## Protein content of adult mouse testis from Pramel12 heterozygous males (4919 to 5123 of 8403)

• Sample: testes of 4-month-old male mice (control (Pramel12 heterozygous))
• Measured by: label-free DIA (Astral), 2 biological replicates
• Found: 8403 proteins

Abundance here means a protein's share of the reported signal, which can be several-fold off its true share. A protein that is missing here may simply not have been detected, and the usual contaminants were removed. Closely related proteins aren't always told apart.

• Ctsh – Pro-cathepsin H | 25 ppm
• Ggnbp2 – Gametogenetin-binding protein 2 | 24 ppm
• Nme3 – Nucleoside diphosphate kinase 3 | 24 ppm
• Cmtm2a – CKLF-like MARVEL transmembrane domain-containing protein 2A | 24 ppm
• Mroh2b – Maestro heat-like repeat-containing protein family member 2B | 24 ppm
• Itih1 – Inter-alpha-trypsin inhibitor heavy chain H1 | 24 ppm
• Sun5 – SUN domain-containing protein 5 | 24 ppm
• Lifr – Leukemia inhibitory factor receptor | 24 ppm
• Galc – Galactocerebrosidase | 24 ppm
• C8b – Complement component C8 beta chain | 24 ppm
• Rbm10 – RNA-binding protein 10 | 24 ppm
• Smc1a – Structural maintenance of chromosomes protein 1A | 24 ppm
• Wdr90 – WD repeat-containing protein 90 | 24 ppm
• Asb1 – Ankyrin repeat and SOCS box protein 1 | 24 ppm
• Fsip1 – Fibrous sheath-interacting protein 1 | 24 ppm
• Mrrf – Ribosome-recycling factor, mitochondrial | 24 ppm
• Mrpl46 – Large ribosomal subunit protein mL46 | 24 ppm
• Cfap58 – Cilia- and flagella-associated protein 58 | 24 ppm
• Dmac1 – Distal membrane-arm assembly complex protein 1 | 24 ppm
• Esyt2 – Extended synaptotagmin-2 | 24 ppm
• Slc30a9 – Proton-coupled zinc antiporter SLC30A9, mitochondrial | 24 ppm
• Tdrd3 – Tudor domain-containing protein 3 | 24 ppm
• Prmt9 – Protein arginine N-methyltransferase 9 | 24 ppm
• Kdm2a – Lysine-specific demethylase 2A | 24 ppm
• Dock5 – Dedicator of cytokinesis protein 5 | 24 ppm
• Cstpp1 – Centriolar satellite-associated tubulin polyglutamylase complex regulator 1 | 24 ppm
• Setd1a – Histone-lysine N-methyltransferase SETD1A | 24 ppm
• Yju2b – Probable splicing factor YJU2B | 24 ppm
• Col16a1 – Collagen alpha-1(XVI) chain | 24 ppm
• Pacrgl – PACRG-like protein | 24 ppm
• Akt1s1 – Proline-rich AKT1 substrate 1 | 24 ppm
• Pex1 – Peroxisomal ATPase PEX1 | 24 ppm
• Mdh1b – Putative malate dehydrogenase 1B | 24 ppm
• Tmem214 – Transmembrane protein 214 | 24 ppm
• Sorl1 – Sortilin-related receptor | 24 ppm
• Ddx3y – ATP-dependent RNA helicase DDX3Y | 24 ppm
• Mroh7 – Maestro heat-like repeat-containing protein family member 7 | 24 ppm
• Tatdn1 – Deoxyribonuclease TATDN1 | 24 ppm
• Dtx2 – Probable E3 ubiquitin-protein ligase DTX2 | 24 ppm
• Dxo – Decapping and exoribonuclease protein | 24 ppm
• Cit – Citron Rho-interacting kinase | 24 ppm
• Srp19 – Signal recognition particle 19 kDa protein | 24 ppm
• Med18 – Mediator of RNA polymerase II transcription subunit 18 | 24 ppm
• Olfml3 – Olfactomedin-like protein 3 | 24 ppm
• Dennd5b – DENN domain-containing protein 5B | 24 ppm
• Hells – Lymphocyte-specific helicase | 24 ppm
• Fam3d – Protein FAM3D | 24 ppm
• Afg3l1 – Mitochondrial inner membrane m-AAA protease component AFG3L1 | 24 ppm
• Smpx – Small muscular protein | 24 ppm
• Otud7b – OTU domain-containing protein 7B | 24 ppm
• Arl6ip6 – ADP-ribosylation factor-like protein 6-interacting protein 6 | 24 ppm
• Prkcb – Protein kinase C beta type | 24 ppm
• Pi4k2a – Phosphatidylinositol 4-kinase type 2-alpha | 24 ppm
• Dnajb8 – DnaJ homolog subfamily B member 8 | 24 ppm
• Rnf40 – E3 ubiquitin-protein ligase BRE1B | 24 ppm
• Ccdc97 – Coiled-coil domain-containing protein 97 | 24 ppm
• Mrpl14 – Large ribosomal subunit protein uL14m | 24 ppm
• Fam50b – Protein FAM50B | 24 ppm
• Pip5k1a – Phosphatidylinositol 4-phosphate 5-kinase type-1 alpha | 24 ppm
• Sec22a – Vesicle-trafficking protein SEC22a | 24 ppm
• Nck2 – Cytoplasmic protein NCK2 | 24 ppm
• Abhd17a – Alpha/beta hydrolase domain-containing protein 17A | 24 ppm
• Med28 – Mediator of RNA polymerase II transcription subunit 28 | 24 ppm
• Alkbh5 – RNA demethylase ALKBH5 | 24 ppm
• Wwp2 – NEDD4-like E3 ubiquitin-protein ligase WWP2 | 24 ppm
• Cd59a – CD59A glycoprotein | 24 ppm
• Klhdc10 – Kelch domain-containing protein 10 | 24 ppm
• Pls3 – Plastin-3 | 24 ppm
• Coa6 – Cytochrome c oxidase assembly factor 6 homolog | 24 ppm
• Mkln1 – Muskelin | 24 ppm
• Dock1 – Dedicator of cytokinesis protein 1 | 24 ppm
• Ttll1 – Polyglutamylase complex subunit TTLL1 | 24 ppm
• Rictor – Rapamycin-insensitive companion of mTOR | 24 ppm
• Itsn2 – Intersectin-2 | 24 ppm
• Dhx32 – Putative pre-mRNA-splicing factor ATP-dependent RNA helicase DHX32 | 24 ppm
• Cfap97 – Cilia- and flagella-associated protein 97 | 24 ppm
• Mroh2a – Maestro heat-like repeat-containing protein family member 2A | 24 ppm
• Rcn1 – Reticulocalbin-1 | 24 ppm
• Pus7 – Pseudouridylate synthase 7 homolog | 24 ppm
• Dennd1a – DENN domain-containing protein 1A | 24 ppm
• Ddx59 – Probable ATP-dependent RNA helicase DDX59 | 24 ppm
• Dhrs13 – Dehydrogenase/reductase SDR family member 13 | 24 ppm
• Smyd3 – Histone-lysine N-methyltransferase SMYD3 | 24 ppm
• Dennd4b – DENN domain-containing protein 4B | 24 ppm
• Commd2 – COMM domain-containing protein 2 | 24 ppm
• Etnk2 – Ethanolamine kinase 2 | 24 ppm
• Thoc7 – THO complex subunit 7 homolog | 24 ppm
• Daw1 – Dynein assembly factor with WD repeat domains 1 | 23 ppm
• Stk17b – Serine/threonine-protein kinase 17B | 23 ppm
• Creb3l4 – Cyclic AMP-responsive element-binding protein 3-like protein 4 | 23 ppm
• Dydc1 – DPY30 domain-containing protein 1 | 23 ppm
• Dmc1 – Meiotic recombination protein DMC1/LIM15 homolog | 23 ppm
• Ctc1 – CST complex subunit CTC1 | 23 ppm
• Gipc1 – PDZ domain-containing protein GIPC1 | 23 ppm
• Psmg4 – Proteasome assembly chaperone 4 | 23 ppm
• Mindy1 – Ubiquitin carboxyl-terminal hydrolase MINDY-1 | 23 ppm
• Brd2 – Bromodomain-containing protein 2 | 23 ppm
• Lpin2 – Phosphatidate phosphatase LPIN2 | 23 ppm
• Bcl2l14 – Apoptosis facilitator Bcl-2-like protein 14 | 23 ppm
• Stxbp6 – Syntaxin-binding protein 6 | 23 ppm
• Borcs8 – BLOC-1-related complex subunit 8 | 23 ppm
• Plekhf2 – Pleckstrin homology domain-containing family F member 2 | 23 ppm
• Mrps28 – Small ribosomal subunit protein bS1m | 23 ppm
• Bri3 – Membrane protein BRI3 | 23 ppm
• Abi2 – Abl interactor 2 | 23 ppm
• Topbp1 – DNA topoisomerase 2-binding protein 1 | 23 ppm
• Kdelr2 – ER lumen protein-retaining receptor 2 | 23 ppm
• Skic3 – Superkiller complex protein 3 | 23 ppm
• Endod1 – Endonuclease domain-containing 1 protein | 23 ppm
• Prss54 – Inactive serine protease 54 | 23 ppm
• Vps37a – Vacuolar protein sorting-associated protein 37A | 23 ppm
• Avl9 – Late secretory pathway protein AVL9 homolog | 23 ppm
• Zmat2 – Zinc finger matrin-type protein 2 | 23 ppm
• Itpka – Inositol-trisphosphate 3-kinase A | 23 ppm
• Slc22a16 – Solute carrier family 22 member 16 | 23 ppm
• Znf428 – Zinc finger protein 428 | 23 ppm
• Tppp3 – Tubulin polymerization-promoting protein family member 3 | 23 ppm
• Dpyd – Dihydropyrimidine dehydrogenase [NADP(+)] | 23 ppm
• Fibp – Acidic fibroblast growth factor intracellular-binding protein | 23 ppm
• Pomgnt1 – Protein O-linked-mannose beta-1,2-N-acetylglucosaminyltransferase 1 | 23 ppm
• Mrps16 – Small ribosomal subunit protein bS16m | 23 ppm
• Aard – Alanine- and arginine-rich domain-containing protein | 23 ppm
• Mettl3 – N(6)-adenosine-methyltransferase catalytic subunit METTL3 | 23 ppm
• Nat9 – Alpha/beta-tubulin-N-acetyltransferase 9 | 23 ppm
• Rab11fip2 – Rab11 family-interacting protein 2 | 23 ppm
• S100a4 – Protein S100-A4 | 23 ppm
• Derpc – Decreased expression in renal and prostate cancer protein | 23 ppm
• Ranbp10 – Ran-binding protein 10 | 23 ppm
• Brk1 – Protein BRICK1 | 23 ppm
• Yif1a – Protein YIF1A | 23 ppm
• Sidt2 – SID1 transmembrane family member 2 | 23 ppm
• Fry – Protein furry homolog | 23 ppm
• Snrnp27 – U4/U6.U5 small nuclear ribonucleoprotein 27 kDa protein | 23 ppm
• Iglc2 – Ig lambda-2 chain C region | 23 ppm
• Meiob – Meiosis-specific with OB domain-containing protein | 23 ppm
• Ptbp3 – Polypyrimidine tract-binding protein 3 | 23 ppm
• Vps37c – Vacuolar protein sorting-associated protein 37C | 23 ppm
• Mettl13 – eEF1A lysine and N-terminal methyltransferase | 23 ppm
• Cfap410 – Cilia- and flagella-associated protein 410 | 23 ppm
• Aplf – Aprataxin and PNK-like factor | 23 ppm
• Mrpl1 – Large ribosomal subunit protein uL1m | 23 ppm
• Mrps18a – Large ribosomal subunit protein mL66 | 23 ppm
• Mdm1 – Nuclear protein MDM1 | 23 ppm
• Mfsd10 – Major facilitator superfamily domain-containing protein 10 | 23 ppm
• Ccdc88a – Girdin | 23 ppm
• Tmem87b – Transmembrane protein 87B | 23 ppm
• Fadd – FAS-associated death domain protein | 23 ppm
• Isg20l2 – Interferon-stimulated 20 kDa exonuclease-like 2 | 23 ppm
• Eif4e3 – Eukaryotic translation initiation factor 4E type 3 | 23 ppm
• Rhbdd1 – Rhomboid-related protein 4 | 23 ppm
• Sgk3 – Serine/threonine-protein kinase Sgk3 | 23 ppm
• Coq8a – Atypical kinase COQ8A, mitochondrial | 23 ppm
• Bid – BH3-interacting domain death agonist | 23 ppm
• TLS1_MOUSE – Splicing factor C9orf78 homolog | 23 ppm
• Daxx – Death domain-associated protein 6 | 23 ppm
• Dpp9 – Dipeptidyl peptidase 9 | 23 ppm
• Psd3 – PH and SEC7 domain-containing protein 3 | 23 ppm
• Rcl1 – RNA 3'-terminal phosphate cyclase-like protein | 23 ppm
• Agpat2 – 1-acyl-sn-glycerol-3-phosphate acyltransferase beta | 23 ppm
• Aurka – Aurora kinase A | 23 ppm
• Stx5 – Syntaxin-5 | 23 ppm
• Rfk – Riboflavin kinase | 23 ppm
• Bcam – Basal cell adhesion molecule | 23 ppm
• Spta1 – Spectrin alpha chain, erythrocytic 1 | 23 ppm
• Mybl1 – Myb-related protein A | 23 ppm
• Brcc3dc – Lys-63-specific deubiquitinase BRCC36-like | 23 ppm
• Rbmy – RNA-binding motif protein, Y chromosome | 23 ppm
• Fer – Tyrosine-protein kinase Fer | 23 ppm
• Arfgap1 – ADP-ribosylation factor GTPase-activating protein 1 | 23 ppm
• Mocs3 – Adenylyltransferase and sulfurtransferase MOCS3 | 23 ppm
• Wrap73 – WD repeat-containing protein WRAP73 | 23 ppm
• CA174_MOUSE – UPF0688 protein C1orf174 homolog | 23 ppm
• Tax1bp3 – Tax1-binding protein 3 | 23 ppm
• Mepce – 7SK snRNA methylphosphate capping enzyme | 23 ppm
• Ly6g6c – Lymphocyte antigen 6 complex locus protein G6c | 23 ppm
• Mycbp2 – E3 ubiquitin-protein ligase MYCBP2 | 23 ppm
• Agbl5 – Cytosolic carboxypeptidase-like protein 5 | 23 ppm
• Taok1 – Serine/threonine-protein kinase TAO1 | 23 ppm
• Git2 – ARF GTPase-activating protein GIT2 | 23 ppm
• Daam2 – Disheveled-associated activator of morphogenesis 2 | 23 ppm
• Marchf5 – E3 ubiquitin-protein ligase MARCHF5 | 23 ppm
• Wfdc6a – WAP four-disulfide core domain protein 6A | 23 ppm
• Ttc24 – Tetratricopeptide repeat protein 24 | 23 ppm
• Cfap65 – Cilia- and flagella-associated protein 65 | 23 ppm
• Evl – Ena/VASP-like protein | 23 ppm
• Dop1b – Protein DOP1B | 23 ppm
• Dmxl1 – DmX-like protein 1 | 23 ppm
• Gabpa – GA-binding protein alpha chain | 23 ppm
• Sos1 – Son of sevenless homolog 1 | 23 ppm
• Slc26a2 – Sulfate transporter | 23 ppm
• Mdk – Midkine | 23 ppm
• Ca1 – Carbonic anhydrase 1 | 23 ppm
• P3h1 – Prolyl 3-hydroxylase 1 | 23 ppm
• Swap70 – Switch-associated protein 70 | 23 ppm
• Slc39a10 – Zinc transporter ZIP10 | 23 ppm
• Mrps31 – Small ribosomal subunit protein mS31 | 23 ppm
• Fbxl20 – F-box/LRR-repeat protein 20 | 23 ppm
• Brcc3 – Lys-63-specific deubiquitinase BRCC36 | 22 ppm
• Rabl3 – Rab-like protein 3 | 22 ppm
• Eno4 – Enolase 4 | 22 ppm
• F8a1 – 40-kDa huntingtin-associated protein | 22 ppm
• Spmip10 – Sperm-associated microtubule inner protein 10 | 22 ppm
• Ccdc117 – Coiled-coil domain-containing protein 117 | 22 ppm
• Catsperz – Cation channel sperm-associated auxiliary subunit zeta | 22 ppm
• Kdelr1 – ER lumen protein-retaining receptor 1 | 22 ppm